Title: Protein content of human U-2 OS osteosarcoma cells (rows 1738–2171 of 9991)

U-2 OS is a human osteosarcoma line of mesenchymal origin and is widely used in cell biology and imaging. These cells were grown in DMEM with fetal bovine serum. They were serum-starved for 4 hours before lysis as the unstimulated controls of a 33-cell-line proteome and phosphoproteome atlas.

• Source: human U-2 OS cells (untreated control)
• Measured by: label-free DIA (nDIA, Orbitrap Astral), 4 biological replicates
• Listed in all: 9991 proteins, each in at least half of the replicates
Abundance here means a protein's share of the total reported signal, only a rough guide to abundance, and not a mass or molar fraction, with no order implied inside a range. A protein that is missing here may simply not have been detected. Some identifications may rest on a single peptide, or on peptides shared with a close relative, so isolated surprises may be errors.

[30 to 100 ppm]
symbol	accession	protein_name
AAAS	Q9NRG9	Aladin
ABCD3	P28288	ATP-binding cassette sub-family D member 3
ABCF2	Q9UG63	ATP-binding cassette sub-family F member 2
ACAD9	Q9H845	Complex I assembly factor ACAD9, mitochondrial
ACOX1	Q15067	Peroxisomal acyl-coenzyme A oxidase 1
ADD3	Q9UEY8	Gamma-adducin
AGK	Q53H12	Acylglycerol kinase, mitochondrial
AK3	Q9UIJ7	GTP:AMP phosphotransferase AK3, mitochondrial
AK4	P27144	Adenylate kinase 4, mitochondrial
AKR7A2	O43488	Aflatoxin B1 aldehyde reductase member 2
ALDH3A2	P51648	Aldehyde dehydrogenase family 3 member A2
ALG8	Q9BVK2	Dolichyl pyrophosphate Glc1Man9GlcNAc2 alpha-1,3-glucosyltransferase
ANKRD17	O75179	Ankyrin repeat domain-containing protein 17
ANPEP	P15144	Aminopeptidase N
AOC1	P19801	Diamine oxidase [copper-containing]
AP3D1	O14617	AP-3 complex subunit delta-1
AP3M1	Q9Y2T2	AP-3 complex subunit mu-1
AQR	O60306	RNA helicase aquarius
ARFGAP1	Q8N6T3	ADP-ribosylation factor GTPase-activating protein 1
ARFGAP2	Q8N6H7	ADP-ribosylation factor GTPase-activating protein 2
ARHGAP17	Q68EM7	Rho GTPase-activating protein 17
ARHGEF1	Q92888	Rho guanine nucleotide exchange factor 1
ARL6IP5	O75915	PRA1 family protein 3
ARL8A	Q96BM9	ADP-ribosylation factor-like protein 8A
ARL8B	Q9NVJ2	ADP-ribosylation factor-like protein 8B
ASAH1	Q13510	Acid ceramidase
ATG9A	Q7Z3C6	Autophagy-related protein 9A
ATP2B1	P20020	Plasma membrane calcium-transporting ATPase 1
ATP6V1C1	P21283	V-type proton ATPase subunit C 1
B2M	P61769	Beta-2-microglobulin
BCL10	O95999	B-cell lymphoma/leukemia 10
BMS1	Q14692	Ribosome biogenesis protein BMS1 homolog
BOP1	Q14137	Ribosome biogenesis protein BOP1
BPNT1	O95861	3'(2'),5'-bisphosphate nucleotidase 1
C11orf68	Q9H3H3	UPF0696 protein C11orf68
C11orf98	E9PRG8	Uncharacterized protein C11orf98
CA2	P00918	Carbonic anhydrase 2
CADM1	Q9BY67	Cell adhesion molecule 1
CAMK2G	Q13555	Calcium/calmodulin-dependent protein kinase type II subunit gamma
CAPNS2	Q96L46	Calpain small subunit 2
CARM1	Q86X55	Histone-arginine methyltransferase CARM1
CASK	O14936	Peripheral plasma membrane protein CASK
CASP3	P42574	Caspase-3
CAST	P20810	Calpastatin
CCAR1	Q8IX12	Cell division cycle and apoptosis regulator protein 1
CCDC124	Q96CT7	Coiled-coil domain-containing protein 124
CCDC158	Q5M9N0	Coiled-coil domain-containing protein 158
CCDC47	Q96A33	PAT complex subunit CCDC47
CCDC6	Q16204	Coiled-coil domain-containing protein 6
CD2BP2	O95400	CD2 antigen cytoplasmic tail-binding protein 2
CD46	P15529	Membrane cofactor protein
CDK16	Q00536	Cyclin-dependent kinase 16
CDK9	P50750	Cyclin-dependent kinase 9
CEBPZ	Q03701	CCAAT/enhancer-binding protein zeta
CENPF	P49454	Centromere protein F
CHERP	Q8IWX8	Calcium homeostasis endoplasmic reticulum protein
CHTOP	Q9Y3Y2	Chromatin target of PRMT1 protein
CIAO2B	Q9Y3D0	Cytosolic iron-sulfur assembly component 2B
CIP2A	Q8TCG1	Protein CIP2A
CLPTM1L	Q96KA5	Lipid scramblase CLPTM1L
CLUH	O75153	Clustered mitochondria protein homolog
CMSS1	Q9BQ75	Protein CMSS1
CNOT2	Q9NZN8	CCR4-NOT transcription complex subunit 2
COMMD2	Q86X83	COMM domain-containing protein 2
COMT	P21964	Catechol O-methyltransferase
COPS3	Q9UNS2	COP9 signalosome complex subunit 3
COPS5	Q92905	COP9 signalosome complex subunit 5
COPS7A	Q9UBW8	COP9 signalosome complex subunit 7a
COPS8	Q99627	COP9 signalosome complex subunit 8
CPPED1	Q9BRF8	Serine/threonine-protein phosphatase CPPED1
CSK	P41240	Tyrosine-protein kinase CSK
CSPG4	Q6UVK1	Chondroitin sulfate proteoglycan 4
CSTF1	Q05048	Cleavage stimulation factor subunit 1
CSTF3	Q12996	Cleavage stimulation factor subunit 3
CT45A8/CT45A9/CT45A2	P0DMV1	Cancer/testis antigen family 45 member A8
CTSK	P43235	Cathepsin K
CWF19L1	Q69YN2	CWF19-like protein 1
DCPS	Q96C86	m7GpppX diphosphatase
DCXR	Q7Z4W1	L-xylulose reductase
DEF6	Q9H4E7	Differentially expressed in FDCP 6 homolog
DERA	Q9Y315	Deoxyribose-phosphate aldolase
DERL1	Q9BUN8	Derlin-1
DFFA	O00273	DNA fragmentation factor subunit alpha
DHX30	Q7L2E3	ATP-dependent RNA helicase DHX30
DIAPH1	O60610	Protein diaphanous homolog 1
DLG1	Q12959	Disks large homolog 1
DNAAF5	Q86Y56	Dynein axonemal assembly factor 5
DNAJC10	Q8IXB1	DnaJ homolog subfamily C member 10
DNAJC3	Q13217	DnaJ homolog subfamily C member 3
DST	Q03001	Dystonin
DTD1	Q8TEA8	D-aminoacyl-tRNA deacylase 1
DYNLL1	P63167	Dynein light chain 1, cytoplasmic
ECHDC1	Q9NTX5	Ethylmalonyl-CoA decarboxylase
EIF1AY	O14602	Eukaryotic translation initiation factor 1A, Y-chromosomal
EIF2B4	Q9UI10	Translation initiation factor eIF2B subunit delta
ELP3	Q9H9T3	Elongator complex protein 3
EMC1	Q8N766	ER membrane protein complex subunit 1
ENOPH1	Q9UHY7	Enolase-phosphatase E1
EPB41L3	Q9Y2J2	Band 4.1-like protein 3
EPHA2	P29317	Ephrin type-A receptor 2
EPS15L1	Q9UBC2	Epidermal growth factor receptor substrate 15-like 1
ERGIC1	Q969X5	Endoplasmic reticulum-Golgi intermediate compartment protein 1
ERLIN1	O75477	Erlin-1
EVA1A	Q9H8M9	Protein eva-1 homolog A
EXOSC2	Q13868	Exosome complex component RRP4
EXOSC4	Q9NPD3	Exosome complex component RRP41
EXOSC5	Q9NQT4	Exosome complex component RRP46
EXOSC7	Q15024	Exosome complex component RRP42
EXOSC9	Q06265	Exosome complex component RRP45
FADS2	O95864	Acyl-CoA 6-desaturase
FAF1	Q9UNN5	FAS-associated factor 1
FAHD1	Q6P587	Oxaloacetate tautomerase FAHD1, mitochondrial
FAHD2A	Q96GK7	Oxaloacetate tautomerase FAHD2A, mitochondrial
FAM98A	Q8NCA5	Protein FAM98A
FBXL18	Q96ME1	F-box/LRR-repeat protein 18
FHL1	Q13642	Four and a half LIM domains protein 1
FLOT1	O75955	Flotillin-1
FLOT2	Q14254	Flotillin-2
FMNL2	Q96PY5	Formin-like protein 2
FRMD4B	Q9Y2L6	FERM domain-containing protein 4B
FTH1	P02794	Ferritin heavy chain
GAPVD1	Q14C86	GTPase-activating protein and VPS9 domain-containing protein 1
GATAD2B	Q8WXI9	Transcriptional repressor p66-beta
GBE1	Q04446	1,4-alpha-glucan-branching enzyme
GBF1	Q92538	Golgi-specific brefeldin A-resistance guanine nucleotide exchange factor 1
GCLC	P48506	Glutamate--cysteine ligase catalytic subunit
GEMIN5	Q8TEQ6	Gem-associated protein 5
GFM1	Q96RP9	Elongation factor G, mitochondrial
GIPC1	O14908	PDZ domain-containing protein GIPC1
GIPC2	Q8TF65	PDZ domain-containing protein GIPC2
GLTP	Q9NZD2	Glycolipid transfer protein
GMPPB	Q9Y5P6	Mannose-1-phosphate guanylyltransferase catalytic subunit beta
GNA11	P29992	Guanine nucleotide-binding protein subunit alpha-11
GNG5	P63218	Guanine nucleotide-binding protein G(I)/G(S)/G(O) subunit gamma-5
GORASP2	Q9H8Y8	Golgi reassembly-stacking protein 2
GPKOW	Q92917	G-patch domain and KOW motifs-containing protein
GPN1	Q9HCN4	GPN-loop GTPase 1
GPRC5A	Q8NFJ5	Retinoic acid-induced protein 3
GRAMD1C	Q8IYS0	Protein Aster-C
GSN	P06396	Gelsolin
GSTM3	P21266	Glutathione S-transferase Mu 3
GSTZ1	O43708	Maleylacetoacetate isomerase
GTF2F2	P13984	General transcription factor IIF subunit 2
GYS1	P13807	Glycogen [starch] synthase, muscle
H2BC1	Q96A08	Histone H2B type 1-A
HEBP2	Q9Y5Z4	Heme-binding protein 2
HIGD1A	Q9Y241	HIG1 domain family member 1A, mitochondrial
HNRNPLL	Q8WVV9	Heterogeneous nuclear ribonucleoprotein L-like
HSD17B12	Q53GQ0	Very-long-chain 3-oxoacyl-CoA reductase
HSPBP1	Q9NZL4	Hsp70-binding protein 1
HTATIP2	Q9BUP3	Protein HTATIP2
HTT	P42858	Huntingtin
HYPK	Q9NX55	Huntingtin-interacting protein K
IARS2	Q9NSE4	Isoleucine--tRNA ligase, mitochondrial
IDH2	P48735	Isocitrate dehydrogenase [NADP], mitochondrial
IDH3B	O43837	Isocitrate dehydrogenase [NAD] subunit beta, mitochondrial
IGBP1	P78318	Immunoglobulin-binding protein 1
ILKAP	Q9H0C8	Integrin-linked kinase-associated serine/threonine phosphatase 2C
IMP3	Q9NV31	U3 small nucleolar ribonucleoprotein protein IMP3
IRF2BP2	Q7Z5L9	Interferon regulatory factor 2-binding protein 2
IRF2BPL	Q9H1B7	Probable E3 ubiquitin-protein ligase IRF2BPL
ISG15	P05161	Ubiquitin-like protein ISG15
ISY1	Q9ULR0	Pre-mRNA-splicing factor ISY1 homolog
ITGA2	P17301	Integrin alpha-2
ITPA	Q9BY32	Inosine triphosphate pyrophosphatase
IVD	P26440	Isovaleryl-CoA dehydrogenase, mitochondrial
JUP	P14923	Junction plakoglobin
KIF11	P52732	Kinesin-like protein KIF11
KIF2C	Q99661	Kinesin-like protein KIF2C
KIF5C	O60282	Kinesin heavy chain isoform 5C
KIFC1	Q9BW19	Kinesin-like protein KIFC1
KPNA4	O00629	Importin subunit alpha-3
KRT17	Q04695	Keratin, type I cytoskeletal 17
LANCL2	Q9NS86	LanC-like protein 2
LARP4	Q71RC2	La-related protein 4
LDHAL6B	Q9BYZ2	L-lactate dehydrogenase A-like 6B
LETM1	O95202	Mitochondrial proton/calcium exchanger protein
LGALS3BP	Q08380	Galectin-3-binding protein
LOC102724159	A0A0B4J2E5	Utp12 domain-containing protein
LONP1	P36776	Lon protease homolog, mitochondrial
LPP	Q93052	Lipoma-preferred partner
LRRC47	Q8N1G4	Leucine-rich repeat-containing protein 47
LSG1	Q9H089	Large subunit GTPase 1 homolog
LSM12	Q3MHD2	Protein LSM12
LSM14B	Q9BX40	Protein LSM14 homolog B
LSM3	P62310	U6 snRNA-associated Sm-like protein LSm3
LSM4	Q9Y4Z0	U6 snRNA-associated Sm-like protein LSm4
LUC7L3	O95232	Luc7-like protein 3
LYPLA2	O95372	Acyl-protein thioesterase 2
LZIC	Q8WZA0	Protein LZIC
MAGEB4	O15481	Melanoma-associated antigen B4
MAOA	P21397	Amine oxidase [flavin-containing] A
MAP2K1	Q02750	Dual specificity mitogen-activated protein kinase kinase 1
MAP2K2	P36507	Dual specificity mitogen-activated protein kinase kinase 2
MAPK3	P27361	Mitogen-activated protein kinase 3
MGST3	O14880	Glutathione S-transferase 3, mitochondrial
MOXD1	Q6UVY6	DBH-like monooxygenase protein 1
MPDU1	O75352	Mannose-P-dolichol utilization defect 1 protein
MRE11	P49959	Double-strand break repair protein MRE11
MRPL14	Q6P1L8	Large ribosomal subunit protein uL14m
MRPL19	P49406	Large ribosomal subunit protein bL19m
MRPL37	Q9BZE1	Large ribosomal subunit protein mL37
MRPL38	Q96DV4	Large ribosomal subunit protein mL38
MRPL39	Q9NYK5	Large ribosomal subunit protein mL39
MRPL45	Q9BRJ2	Large ribosomal subunit protein mL45
MRPL50	Q8N5N7	Large ribosomal subunit protein mL50
MRPL58	Q14197	Large ribosomal subunit protein mL62
MRPS25	P82663	Small ribosomal subunit protein mS25
MRPS34	P82930	Small ribosomal subunit protein mS34
MRPS35	P82673	Small ribosomal subunit protein mS35
MRPS9	P82933	Small ribosomal subunit protein uS9m
MTAP	Q13126	S-methyl-5'-thioadenosine phosphorylase
MTCH1	Q9NZJ7	Mitochondrial carrier homolog 1
MYCBP	Q99417	c-Myc-binding protein
NAA15	Q9BXJ9	N-alpha-acetyltransferase 15, NatA auxiliary subunit
NACC1	Q96RE7	Nucleus accumbens-associated protein 1
NAE1	Q13564	NEDD8-activating enzyme E1 regulatory subunit
NDRG1	Q92597	Protein NDRG1
NDUFAB1	O14561	Acyl carrier protein, mitochondrial
NELFE	P18615	Negative elongation factor E
NEMF	O60524	Ribosome quality control complex subunit NEMF
NEU1	Q99519	Sialidase-1
NFS1	Q9Y697	Cysteine desulfurase
NHLRC2	Q8NBF2	NHL repeat-containing protein 2
NHP2	Q9NX24	H/ACA ribonucleoprotein complex subunit 2
NIF3L1	Q9GZT8	NIF3-like protein 1
NIFK	Q9BYG3	MKI67 FHA domain-interacting nucleolar phosphoprotein
NIPSNAP1	Q9BPW8	Protein NipSnap homolog 1
NIPSNAP2	O75323	Protein NipSnap homolog 2
NIT2	Q9NQR4	Omega-amidase NIT2
NMT2	O60551	Glycylpeptide N-tetradecanoyltransferase 2
NOC2L	Q9Y3T9	Nucleolar complex protein 2 homolog
NOP53	Q9NZM5	Ribosome biogenesis protein NOP53
NOSTRIN	Q8IVI9	Nostrin
NRBP1	Q9UHY1	Nuclear receptor-binding protein
NTMT1	Q9BV86	N-terminal Xaa-Pro-Lys N-methyltransferase 1
NTPCR	Q9BSD7	Cancer-related nucleoside-triphosphatase
NUCB1	Q02818	Nucleobindin-1
NUDCD1	Q96RS6	NudC domain-containing protein 1
NUDT9	Q9BW91	ADP-ribose pyrophosphatase, mitochondrial
NUP155	O75694	Nuclear pore complex protein Nup155
NUP205	Q92621	Nuclear pore complex protein Nup205
NUP37	Q8NFH4	Nucleoporin Nup37
NUP62	P37198	Nuclear pore glycoprotein p62
NUP85	Q9BW27	Nuclear pore complex protein Nup85
NXF1	Q9UBU9	Nuclear RNA export factor 1
OGDH	Q02218	2-oxoglutarate dehydrogenase complex component E1
OGFR	Q9NZT2	Opioid growth factor receptor
OGT	O15294	UDP-N-acetylglucosamine--peptide N-acetylglucosaminyltransferase 110 kDa subunit
OPA1	O60313	Dynamin-like GTPase OPA1, mitochondrial
ORMDL1	Q9P0S3	ORM1-like protein 1
OSBPL9	Q96SU4	Oxysterol-binding protein-related protein 9
OSGEP	Q9NPF4	tRNA N6-adenosine threonylcarbamoyltransferase
P3H1	Q32P28	Prolyl 3-hydroxylase 1
P4HA2	O15460	Prolyl 4-hydroxylase subunit alpha-2
PAGE2	Q7Z2X7	P antigen family member 2
PAPOLA	P51003	Poly(A) polymerase alpha
PARVA	Q9NVD7	Alpha-parvin
PARVG	Q9HBI0	Gamma-parvin
PCK2	Q16822	Phosphoenolpyruvate carboxykinase [GTP], mitochondrial
PCYOX1	Q9UHG3	Prenylcysteine oxidase 1
PDCD11	Q14690	Protein RRP5 homolog
PDCD4	Q53EL6	Programmed cell death protein 4
PDCL3	Q9H2J4	Phosducin-like protein 3
PDE12	Q6L8Q7	2',5'-phosphodiesterase 12
PDLIM1	O00151	PDZ and LIM domain protein 1
PDPR	Q8NCN5	Pyruvate dehydrogenase phosphatase regulatory subunit, mitochondrial
PFN3	P60673	Profilin-3
PGM2	Q96G03	Phosphopentomutase
PHF5A	Q7RTV0	PHD finger-like domain-containing protein 5A
PIN1	Q13526	Peptidyl-prolyl cis-trans isomerase NIMA-interacting 1
PIN4	Q9Y237	Peptidyl-prolyl cis-trans isomerase NIMA-interacting 4
PLCH1	Q4KWH8	1-phosphatidylinositol 4,5-bisphosphate phosphodiesterase eta-1
PLD3	Q8IV08	5'-3' exonuclease PLD3
PLEKHA6	Q9Y2H5	Pleckstrin homology domain-containing family A member 6
PLPBP	O94903	Pyridoxal phosphate homeostasis protein
PLXNB2	O15031	Plexin-B2
PMVK	Q15126	Phosphomevalonate kinase
PNPO	Q9NVS9	Pyridoxine-5'-phosphate oxidase
POFUT1	Q9H488	GDP-fucose protein O-fucosyltransferase 1
POLA1	P09884	DNA polymerase alpha catalytic subunit
POLDIP2	Q9Y2S7	Polymerase delta-interacting protein 2
POLR1E	Q9GZS1	DNA-directed RNA polymerase I subunit RPA49
POLR1G	O15446	DNA-directed RNA polymerase I subunit RPA34
POLR2G	P62487	DNA-directed RNA polymerase II subunit RPB7
PON2	Q15165	Serum paraoxonase/arylesterase 2
PPFIBP1	Q86W92	Liprin-beta-1
PPIE	Q9UNP9	Peptidyl-prolyl cis-trans isomerase E
PPIL1	Q9Y3C6	Peptidyl-prolyl cis-trans isomerase-like 1
PPP1R13L	Q8WUF5	RelA-associated inhibitor
PPP1R14B	Q96C90	Protein phosphatase 1 regulatory subunit 14B
PPP1R8	Q12972	Nuclear inhibitor of protein phosphatase 1
PPP2R5D	Q14738	Serine/threonine-protein phosphatase 2A 56 kDa regulatory subunit delta isoform
PPP2R5E	Q16537	Serine/threonine-protein phosphatase 2A 56 kDa regulatory subunit epsilon isoform
PPP4R1	Q8TF05	Serine/threonine-protein phosphatase 4 regulatory subunit 1
PREP	P48147	Prolyl endopeptidase
PRKAA1	Q13131	5'-AMP-activated protein kinase catalytic subunit alpha-1
PRKACB	P22694	cAMP-dependent protein kinase catalytic subunit beta
PRPF3	O43395	U4/U6 small nuclear ribonucleoprotein Prp3
PRPF31	Q8WWY3	U4/U6 small nuclear ribonucleoprotein Prp31
PRPSAP1	Q14558	Phosphoribosyl pyrophosphate synthase-associated protein 1
PRRC2A	P48634	Protein PRRC2A
PSMD10	O75832	26S proteasome non-ATPase regulatory subunit 10
PSME3IP1	Q9GZU8	PSME3-interacting protein
PTGES2	Q9H7Z7	Prostaglandin E synthase 2
PTK2	Q05397	Focal adhesion kinase 1
PTRH2	Q9Y3E5	Peptidyl-tRNA hydrolase 2, mitochondrial
PUS7	Q96PZ0	Pseudouridylate synthase 7 homolog
PYCR2	Q96C36	Pyrroline-5-carboxylate reductase 2
PYCR3	Q53H96	Pyrroline-5-carboxylate reductase 3
PYGL	P06737	Glycogen phosphorylase, liver form
QNG1	Q5T6V5	Queuosine 5'-phosphate N-glycosylase/hydrolase
QPRT	Q15274	Nicotinate-nucleotide pyrophosphorylase [carboxylating]
RAB18	Q9NP72	Ras-related protein Rab-18
RAB21	Q9UL25	Ras-related protein Rab-21
RAB23	Q9ULC3	Ras-related protein Rab-23
RAB8A	P61006	Ras-related protein Rab-8A
RABGGTA	Q92696	Geranylgeranyl transferase type-2 subunit alpha
RABIF	P47224	Guanine nucleotide exchange factor MSS4
RBM12	Q9NTZ6	RNA-binding protein 12
RBM17	Q96I25	Splicing factor 45
RBM22	Q9NW64	Pre-mRNA-splicing factor RBM22
RBMS1	P29558	RNA-binding motif, single-stranded-interacting protein 1
RFC1	P35251	Replication factor C subunit 1
RFC3	P40938	Replication factor C subunit 3
RHOG	P84095	Rho-related GTP-binding protein RhoG
RHOT2	Q8IXI1	Mitochondrial Rho GTPase 2
RIC8A	Q9NPQ8	Chaperone Ric-8A
RO60	P10155	RNA-binding protein RO60
ROCK2	O75116	Rho-associated protein kinase 2
RPE	Q96AT9	Ribulose-phosphate 3-epimerase
RPL7L1	Q6DKI1	Ribosomal protein uL30-like
RPRD1A	Q96P16	Regulation of nuclear pre-mRNA domain-containing protein 1A
RPRD1B	Q9NQG5	Regulation of nuclear pre-mRNA domain-containing protein 1B
RRAS2	P62070	Ras-related protein R-Ras2
RRP15	Q9Y3B9	RRP15-like protein
RRP1B	Q14684	Ribosomal RNA processing protein 1 homolog B
RRS1	Q15050	Ribosome biogenesis regulatory protein homolog
RTCA	O00442	RNA 3'-terminal phosphate cyclase
SAMM50	Q9Y512	Sorting and assembly machinery component 50 homolog
SAP30BP	Q9UHR5	SAP30-binding protein
SCRIB	Q14160	Protein scribble homolog
SDC1	P18827	Syndecan-1
SEC23B	Q15437	Protein transport protein Sec23B
SEC24D	O94855	Protein transport protein Sec24D
SEC61A2	Q9H9S3	Protein transport protein Sec61 subunit alpha isoform 2
SEH1L	Q96EE3	Nucleoporin SEH1
SEPTIN4	O43236	Septin-4
SEPTIN6	Q14141	Septin-6
SF3B5	Q9BWJ5	Splicing factor 3B subunit 5
SGPL1	O95470	Sphingosine-1-phosphate lyase 1
SGTB	Q96EQ0	Small glutamine-rich tetratricopeptide repeat-containing protein beta
SH3GL1	Q99961	Endophilin-A2
SH3GLB1	Q9Y371	Endophilin-B1
SH3KBP1	Q96B97	SH3 domain-containing kinase-binding protein 1
SLAIN2	Q9P270	SLAIN motif-containing protein 2
SLK	Q9H2G2	STE20-like serine/threonine-protein kinase
SMARCB1	Q12824	SWI/SNF-related matrix-associated actin-dependent regulator of chromatin subfamily B member 1
SMARCE1	Q969G3	SWI/SNF-related matrix-associated actin-dependent regulator of chromatin subfamily E member 1
SMNDC1	O75940	Survival of motor neuron-related-splicing factor 30
SMYD5	Q6GMV2	Protein-lysine N-trimethyltransferase SMYD5
SNAP29	O95721	Synaptosomal-associated protein 29
SNX2	O60749	Sorting nexin-2
SNX6	Q9UNH7	Sorting nexin-6
SNX9	Q9Y5X1	Sorting nexin-9
SPAG9	O60271	C-Jun-amino-terminal kinase-interacting protein 4
SPRYD4	Q8WW59	SPRY domain-containing protein 4
SRPRA	P08240	Signal recognition particle receptor subunit alpha
STAT3	P40763	Signal transducer and activator of transcription 3
STK26	Q9P289	Serine/threonine-protein kinase 26
STT3B	Q8TCJ2	Dolichyl-diphosphooligosaccharide--protein glycosyltransferase subunit STT3B
STUB1	Q9UNE7	E3 ubiquitin-protein ligase CHIP
SYNJ2BP	P57105	Synaptojanin-2-binding protein
TAGLN	Q01995	Transgelin
TATDN1	Q6P1N9	Deoxyribonuclease TATDN1
TBCD	Q9BTW9	Tubulin-specific chaperone D
TBCE	Q15813	Tubulin-specific chaperone E
TBL3	Q12788	Transducin beta-like protein 3
TBRG4	Q969Z0	FAST kinase domain-containing protein 4
THOC2	Q8NI27	THO complex subunit 2
THOP1	P52888	Thimet oligopeptidase
THYN1	Q9P016	Thymocyte nuclear protein 1
TIMM8A	O60220	Mitochondrial import inner membrane translocase subunit Tim8 A
TIMM9	Q9Y5J7	Mitochondrial import inner membrane translocase subunit Tim9
TJP2	Q9UDY2	Tight junction protein 2
TLN2	Q9Y4G6	Talin-2
TM9SF4	Q92544	Transmembrane 9 superfamily member 4
TMEM214	Q6NUQ4	Transmembrane protein 214
TMEM258	P61165	Dolichyl-diphosphooligosaccharide--protein glycosyltransferase subunit TMEM258
TMEM50A	O95807	Transmembrane protein 50A
TMX2	Q9Y320	Thioredoxin-related transmembrane protein 2
TMX3	Q96JJ7	Protein disulfide-isomerase TMX3
TNS3	Q68CZ2	Tensin-3
TOR1AIP2	Q8NFQ8	Torsin-1A-interacting protein 2
TP53BP1	Q12888	TP53-binding protein 1
TP53RK	Q96S44	EKC/KEOPS complex subunit TP53RK
TPP2	P29144	Tripeptidyl-peptidase 2
TRIP10	Q15642	Cdc42-interacting protein 4
TRIP6	Q15654	Thyroid receptor-interacting protein 6
TRMT10C	Q7L0Y3	tRNA methyltransferase 10 homolog C
TSTD1	Q8NFU3	Thiosulfate:glutathione sulfurtransferase
UAP1L1	Q3KQV9	UDP-N-acetylhexosamine pyrophosphorylase-like protein 1
UBA5	Q9GZZ9	Ubiquitin-like modifier-activating enzyme 5
UBE2B	P63146	Ubiquitin-conjugating enzyme E2 B
UBE2C	O00762	Ubiquitin-conjugating enzyme E2 C
UBE2D2	P62837	Ubiquitin-conjugating enzyme E2 D2
UBE2T	Q9NPD8	Ubiquitin-conjugating enzyme E2 T
UBQLN1	Q9UMX0	Ubiquilin-1
UBTF	P17480	Nucleolar transcription factor 1
UCHL3	P15374	Ubiquitin carboxyl-terminal hydrolase isozyme L3
UFC1	Q9Y3C8	Ubiquitin-fold modifier-conjugating enzyme 1
UNC13D	Q70J99	Protein unc-13 homolog D
UNC45A	Q9H3U1	Protein unc-45 homolog A
UQCRFS1	P47985	Cytochrome b-c1 complex subunit Rieske, mitochondrial
UTP14A	Q9BVJ6	U3 small nucleolar RNA-associated protein 14 homolog A
UTP18	Q9Y5J1	U3 small nucleolar RNA-associated protein 18 homolog
VAMP3	Q15836	Vesicle-associated membrane protein 3
VAMP5	O95183	Vesicle-associated membrane protein 5
VASP	P50552	Vasodilator-stimulated phosphoprotein
VPS29	Q9UBQ0	Vacuolar protein sorting-associated protein 29
VRK1	Q99986	Serine/threonine-protein kinase VRK1
WASF2	Q9Y6W5	Actin-binding protein WASF2
WASHC5	Q12768	WASH complex subunit 5
WDR18	Q9BV38	WD repeat-containing protein 18
WDR5	P61964	WD repeat-containing protein 5
WDR82	Q6UXN9	WD repeat-containing protein 82
XPO7	Q9UIA9	Exportin-7
XPOT	O43592	Exportin-T
YTHDF2	Q9Y5A9	YTH domain-containing family protein 2
YTHDF3	Q7Z739	YTH domain-containing family protein 3
ZC3H11A	O75152	Zinc finger CCCH domain-containing protein 11A
ZNF185	O15231	Zinc finger protein 185
ZNF638	Q14966	Zinc finger protein 638
ZW10	O43264	Centromere/kinetochore protein zw10 homolog